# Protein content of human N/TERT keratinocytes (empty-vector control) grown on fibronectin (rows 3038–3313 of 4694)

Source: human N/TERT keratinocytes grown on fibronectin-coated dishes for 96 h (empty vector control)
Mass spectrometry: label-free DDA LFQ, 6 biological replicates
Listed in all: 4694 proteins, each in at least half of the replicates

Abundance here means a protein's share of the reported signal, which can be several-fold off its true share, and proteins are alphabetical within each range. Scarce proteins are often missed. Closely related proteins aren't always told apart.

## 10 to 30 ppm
AAGAB
ACADSB
ADAM9
AGTRAP
AKAP12
AKAP8
ALG2
AMPD2
ANK3
ANKRD28
ANO10
APOOL
ARHGEF10
ARHGEF18
ARID1A
ARSA
ATG5
AUP1
BABAM2
BCKDHA
BIN1
BIRC6
BRD2
C19orf53
C9orf78
CAMK2G
CCDC12
CCDC50
CCDC51
CCDC86
CCNT1
CCS
CD109
CDC27
CDK11A
CDK11B
CDK4
CDK5
CDK7
CHMP1B
CHMP2A
CIP2A
CKS1B
CLN5
CMC2
CMSS1
CNBP
CNOT10
CNOT2
CNOT3
COG4
COG5
COMMD2
CRIP2
CRNKL1
CTPS2
CTSL
CTTNBP2NL
DAD1
DCAF7
DEGS1
DHRS1
DHX8
DIP2B
DNAJB6
DNAJC2
DNASE2
DOCK5
DSG3
DTD1
DUSP14
ELAVL2/ELAVL4
EMC3
ENDOD1
ERLEC1
EXOSC8
FAM136A
FAR1
FASTKD5
FBN2
FGFBP1
FLAD1
FRG1
FTL
FTO
GABARAPL2
GALNT7
GBP1
GGPS1
GLTP
GNAI1
GNE
GOLGA5
GPX8
GTF2E1
GTF2E2
GTF3C1
GTF3C5
HEATR5B
HGH1
HIKESHI
HLA-C
HPCAL1/HPCA/NCALD
HSD11B1
HTATIP2
HTATSF1
HTRA2
IFI35
IFIH1
INTS13
IRF2BPL
KDSR
KRT2
LACTB2
LIMD1
LLPH
LNPK
LPCAT1
LPIN1
LRWD1
LSM12
LSM7
LTV1
LYRM7
MAK16
MALT1
MANBA
MAP1LC3B/MAP1LC3B2/MAP1LC3A
MAP4K5
MARCHF5
MCAM
MICAL1
MORC3
MPDU1
MRPL22
MRPL23
MRPS24
MRPS33
MSI2
MSMO1
MSTO1
NADK2
NBAS
NDUFA6
NDUFA7
NDUFAF3
NDUFB3
NDUFB4
NDUFS4
NEDD4L
NFU1
NMI
NOP53
NSA2
NSUN5
NUDT16
ODR4
ORC2
ORC3
OS9
OSBPL2
OSGEP
OTUD4
PAK4
PARP10
PBRM1
PCM1
PEF1
PIGK
PIH1D1
PLP2
PM20D2
POLA2
POLR1G
PPFIA1
PPIP5K2
PPP2R5C
PRIM2
PRPF38A
PSME3IP1
PTGR2
PTPRE
PURB
QRSL1
RAB11FIP5
RAB22A
RAB23
RAB34
RACGAP1
RAD23A
RBM12B
RBM42
RCOR1
RDH14
REEP4
RFTN1
RNF2
RNF20
RNF40
RNGTT
RPIA
RPL26L1
RPS6KA4
SCAF8
SCAMP2
SCPEP1
SDAD1
SDC1
SELENOF
SFXN3
SIN3A
SLC9A1
SMAD5
SMARCB1
SMG1
SMPD4
SNAPIN
SNX17
SOWAHC
SPATS2
SRBD1
SREK1
SRPK2
SRXN1
STK3
SUPV3L1
TASOR
TBC1D15
TBC1D23
TBK1
TCEAL3/TCEAL5/TCEAL6
TFCP2
THADA
THOC6
TIA1
TMEM41B
TMX2
TNFRSF10A
TOMM6
TOR1A
TP53RK
TRAM1
TSTD1
TTI2
TUBGCP3
UBE2A
UBE2G1
UBE2H
UBE4B
UFC1
UQCR10
URM1
USP19
USP8
UTP11
UTP25
UTP3
VIRMA
VPS18
VPS36
WAPL
WASHC3
WDR33
WDR55
WDR74
WLS
WRNIP1
XPO4
XRCC4
YIF1B
YRDC
YTHDC1
ZC3H7A
ZMYND8
ZNF185
ZNG1A/ZNG1B/ZNG1E/…